## Dystonin (Dst), Mus musculus (entries 1 to 178 of 356)

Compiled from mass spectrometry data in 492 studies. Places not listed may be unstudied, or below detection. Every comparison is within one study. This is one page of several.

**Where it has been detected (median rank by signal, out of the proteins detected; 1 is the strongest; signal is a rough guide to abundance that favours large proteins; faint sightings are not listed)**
- B16-F10 cells; rank 20 of 7400 (1 study)
- cortical astrocytes; rank 46 of 6500 (1 study)
- B16 cells; rank 50 of 5600 (1 study)
- NSC-34 cells; rank 58 of 6300 (1 study)
- thalamus; rank 75 of 8800 (1 study)
- LLC cells; rank 83 of 5500 (1 study)
- forebrain; rank 120 of 7600 (1 study)
- cortical GFP-negative cells; rank 93 of 3900 (2 studies, 70 to 120)
- ML-1 cells; rank 120 of 7000 (1 study)
- back skin; rank 92 of 3600 (1 study)
- spinal cord neural stem cells; rank 130 of 5400 (1 study)
- diaphragm; rank 150 of 6100 (1 study)
- forepaw; rank 160 of 3500 (1 study)
- lung fibroblasts; rank 240 of 7100 (1 study)
- embryo head; rank 300 of 7400 (1 study)
- ventral mesencephalon; rank 130 of 1500 (1 study)
- ovary; rank 340 of 7900 (1 study)
- MIN6 cells; rank 290 of 5600 (2 studies, 180 to 410)
- prefrontal cortex; rank 330 of 5600 (4 studies, 72 to 470)
- N9 microglia; rank 350 of 6300 (1 study)
- MH22a cells; rank 400 of 6300 (1 study)
- nucleus pulposus; rank 340 of 4300 (1 study)
- intestinal epithelial cells; rank 450 of 7300 (1 study)
- KP-1 cells; rank 330 of 3600 (1 study)
- cortical neurons (Mus musculus with West Nile virus); rank 390 of 4800 (1 study)
- cardiomyocytes; rank 430 of 5500 (3 studies, 270 to 3500)
- rectus femoris muscle; rank 310 of 2700 (1 study)
- primary neurons; rank 610 of 9200 (1 study)
- ventral tegmental area; rank 370 of 3200 (1 study)
- Hepa 1-6 cells; rank 600 of 7800 (1 study)
- TtT/GF cells; rank 320 of 2000 (1 study)
- podocytes; rank 570 of 5500 (2 studies, 440 to 700)
- glomeruli; rank 780 of 9700 (1 study)
- lens; rank 450 of 3100 (2 studies, 330 to 570)
- mammary tumor cells; rank 440 of 2700 (1 study)
- spinal cord stem cell cultures; rank 620 of 4900 (1 study)
- RAW264.7 cells (Mus musculus with Streptococcus suis); rank 480 of 2800 (1 study)
- KPK cells; rank 590 of 3700 (1 study)
- muscle stem cells; rank 810 of 6900 (1 study)
- dorsal root ganglion; rank 880 of 7900 (3 studies, 21 to 1300)
- corpus callosum; rank 750 of 5100 (2 studies, 650 to 850)
- subcutaneous adipose tissue; rank 980 of 8700 (1 study)
- neural retina; rank 830 of 6200 (2 studies, 790 to 870)
- heart left ventricle; rank 500 of 2200 (5 studies, 150 to 1500)
- gonadal white adipocytes; rank 940 of 7600 (1 study)
- Th17 cells; rank 840 of 6000 (1 study)
- mixed forebrain culture; rank 620 of 3300 (1 study)
- NIH-3T3 cells; rank 800 of 5300 (6 studies, 450 to 2200)
- right ventricle; rank 790 of 4900 (3 studies, 690 to 1800)
- visceral adipose tissue; rank 1100 of 8700 (1 study)
- brainstem; rank 810 of 5000 (2 studies, 690 to 940)
- iKras PDAC cells; rank 870 of 5100 (1 study)
- NCU10K cells; rank 730 of 3600 (1 study)
- embryonic fibroblasts; rank 990 of 6400 (18 studies, middle half 500 to 2700)
- gastruloids; rank 940 of 5000 (1 study)
- striatum; rank 990 of 5400 (8 studies, middle half 810 to 1300)
- left ventricle; rank 950 of 4800 (5 studies, 690 to 1800)
- cerebral cortex; rank 1000 of 5600 (12 studies, middle half 420 to 2200)
- brain; rank 990 of 5100 (39 studies, middle half 410 to 2000)
- brown adipose tissue; rank 880 of 4000 (6 studies, 620 to 4100)
- heart; rank 890 of 4000 (22 studies, middle half 630 to 2000)
- cortical cultures; rank 920 of 4200 (1 study)
- T-cell blasts; rank 910 of 4100 (1 study)
- colon epithelial cells; rank 1200 of 6800 (3 studies, 480 to 1800)
- paw skin; rank 1200 of 6900 (2 studies, 1100 to 1300)
- spinal cord; rank 830 of 3300 (4 studies, 570 to 1300)
- cortical neurons; rank 1200 of 5800 (6 studies, 88 to 3000)
- muscle; rank 930 of 3500 (2 studies, 790 to 1100)
- sciatic nerve; rank 1200 of 5500 (6 studies, 96 to 1900)
- lens fiber cells; rank 770 of 2300 (1 study)
- tenocytes; rank 1300 of 6200 (1 study)
- E0771 cells; rank 1300 of 6000 (1 study)
- cerebellum; rank 1100 of 4500 (10 studies, middle half 850 to 1300)
- pericytes; rank 1300 of 5000 (1 study)
- skin fibroblasts; rank 1300 of 5400 (1 study)
- pancreatic islets; rank 1500 of 7200 (4 studies, 880 to 2300)
- frontal cortex; rank 1300 of 5400 (2 studies, 1200 to 1400)
- C2C12 myotubes; rank 1100 of 3600 (3 studies, 930 to 1400)
- fibroblasts; rank 1500 of 6400 (2 studies, 650 to 2300)
- hippocampus; rank 1300 of 4500 (31 studies, middle half 660 to 2100)
- adipose tissue; rank 1500 of 6500 (1 study)
- lung adenocarcinoma cells; rank 1400 of 5500 (1 study)
- left atrium; rank 1400 of 5300 (2 studies, 590 to 2200)
- cortico-hippocampal neurons; rank 1200 of 3800 (1 study)
- right atrium; rank 1500 of 5500 (2 studies, 650 to 2300)
- cortical cultures (Mus musculus with Human alphaherpesvirus 1); rank 1300 of 4100 (1 study)
- testis; rank 1600 of 5900 (5 studies, 240 to 3800)
- astrocytes; rank 1700 of 6800 (2 studies, 1200 to 2200)
- fetal liver HSPCs; rank 1200 of 3800 (1 study)
- hippocampal slice culture; rank 860 of 1800 (1 study)
- gastric epithelial cells; rank 1300 of 4400 (1 study)
- epididymal white adipose tissue; rank 1500 of 5500 (4 studies, 790 to 3100)
- CGR8 cells; rank 1600 of 6000 (1 study)
- soleus muscle; rank 1400 of 4800 (5 studies, 340 to 2400)
- bEnd.3 cells; rank 1500 of 5300 (2 studies, 720 to 2300)
- neural stem cells; rank 1300 of 4000 (3 studies, 120 to 1800)
- thoracic aorta; rank 1900 of 7900 (1 study)
- cortex; rank 1400 of 4200 (3 studies, 150 to 1600)
- hippocampal CA pyramidal cell layer; rank 1300 of 3800 (1 study)
- hippocampal neurons; rank 1900 of 8000 (1 study)
- cornea; rank 720 of 1100 (1 study)
- cultured hippocampal neurons; rank 1400 of 4400 (1 study)
- C2C12 cells; rank 1800 of 7200 (1 study)
- primary myoblasts; rank 1600 of 5000 (2 studies, 810 to 2300)
- bone marrow-derived dendritic cells; rank 1100 of 2600 (1 study)
- colon epithelium (Mus musculus with Citrobacter rodentium); rank 1700 of 6300 (1 study)
- hepatoma cells; rank 2100 of 8600 (1 study)
- olfactory bulb; rank 1600 of 5200 (2 studies, 1600 to 1700)
- hypothalamus; rank 1800 of 6200 (6 studies, 570 to 3200)
- embryonic stem cells; rank 1600 of 5000 (23 studies, middle half 890 to 1900)
- cardiac outflow tract; rank 1800 of 6200 (1 study)
- dentate gyrus granule cell layer; rank 1400 of 3700 (1 study)
- skin; rank 1200 of 2600 (3 studies, 290 to 5000)
- skeletal muscle; rank 1500 of 3600 (13 studies, middle half 850 to 2500)
- medial prefrontal cortex; rank 1200 of 2400 (1 study)
- posterior presomitic mesoderm; rank 2100 of 7400 (1 study)
- RIL-175 cells; rank 1100 of 1900 (1 study)
- microglia; rank 1900 of 6000 (9 studies, middle half 740 to 2300)
- MutuDC cells; rank 2000 of 6400 (1 study)
- quadriceps muscle; rank 1400 of 3100 (3 studies, 1100 to 2000)
- kidney; rank 1900 of 5200 (21 studies, middle half 1100 to 3000)
- round spermatids; rank 2000 of 6100 (2 studies, 1100 to 2900)
- midbrain; rank 1900 of 5100 (1 study)
- somites; rank 2300 of 7500 (1 study)
- aorta; rank 1700 of 4400 (3 studies, 1500 to 2000)
- pluripotent stem cells; rank 2200 of 7000 (1 study)
- bone marrow-derived dendritic cells (Mus musculus with Murine coronavirus); rank 1300 of 2600 (1 study)
- cancer-associated fibroblasts; rank 2000 of 5500 (1 study)
- muscle-tendon junction; rank 1600 of 3400 (1 study)
- cardiac endothelial cells; rank 1200 of 2100 (1 study)
- spleen; rank 2200 of 6600 (7 studies, 660 to 6200)
- Th2 cells; rank 2400 of 7200 (1 study)
- gastrocnemius muscle; rank 1700 of 3800 (4 studies, 840 to 2300)
- embryo; rank 2100 of 5700 (1 study)
- CD8+ T cells; rank 2300 of 6600 (7 studies, 160 to 4300)
- naive CD4+ T cells; rank 1600 of 3100 (1 study)
- lung tumor; rank 2000 of 5000 (2 studies, 1600 to 2400)
- anterior presomitic mesoderm; rank 2500 of 7500 (1 study)
- LM3 cells; rank 2200 of 5800 (1 study)
- small intestine; rank 2300 of 6000 (2 studies, 1300 to 3300)
- IMG microglial cells; rank 2600 of 7700 (2 studies, 1900 to 3300)
- aortic root; rank 1500 of 2400 (1 study)
- hepatocytes; rank 2500 of 7100 (2 studies, 1000 to 3900)
- immortalized bone marrow-derived macrophages; rank 2100 of 5100 (1 study)
- Pfa1 cells; rank 1900 of 4100 (1 study)
- alveolar macrophages; rank 1900 of 4000 (1 study)
- liver; rank 2400 of 6000 (31 studies, middle half 1400 to 3600)
- pre-B cells; rank 1700 of 3100 (1 study)
- pancreatic cancer cells; rank 2600 of 7100 (1 study)
- glomerulus; rank 2000 of 4200 (3 studies, 1300 to 2300)
- neocortex; rank 2300 of 5100 (1 study)
- Hoxb8-derived macrophages; rank 2100 of 4300 (1 study)
- gonadal adipose tissue; rank 2600 of 6400 (1 study)
- nucleus accumbens; rank 2400 of 5400 (1 study)
- tendon; rank 2000 of 3600 (1 study)
- superior mesenteric artery; rank 1600 of 2400 (1 study)
- Purkinje cells; rank 1700 of 2600 (1 study)
- mini-oocytes; rank 2700 of 6000 (1 study)
- head; rank 2700 of 5800 (1 study)
- brain endothelial cells; rank 2600 of 5500 (3 studies, 2500 to 3800)
- calvaria; rank 2400 of 4600 (1 study)
- granulosa cells; rank 2000 of 3200 (1 study)
- heart infarct border zone; rank 1900 of 2900 (1 study)
- forearm bone; rank 2900 of 6400 (1 study)
- proximal colon; rank 2800 of 5900 (1 study)
- lung; rank 2900 of 6300 (15 studies, middle half 1800 to 3600)
- colon; rank 3300 of 8200 (4 studies, 1000 to 5800)
- intestine; rank 3300 of 7800 (2 studies, 2600 to 4000)
- Neuro-2a cells; rank 2700 of 5200 (2 studies, 2000 to 3400)
- subcutaneous white adipose tissue; rank 3100 of 7100 (2 studies, 2600 to 3700)
- forebrain excitatory neurons; rank 2600 of 4700 (1 study)
- retina; rank 3100 of 6700 (4 studies, 640 to 4100)
- large intestine; rank 3300 of 7300 (1 study)
- distal colon; rank 3000 of 6000 (1 study)
- embryonic cerebral cortex; rank 3000 of 6200 (2 studies, 2900 to 3200)
- femur; rank 3100 of 6200 (1 study)
- dentate gyrus; rank 2400 of 3800 (2 studies, 1900 to 3000)
- stomach; rank 3500 of 7700 (3 studies, 2700 to 4800)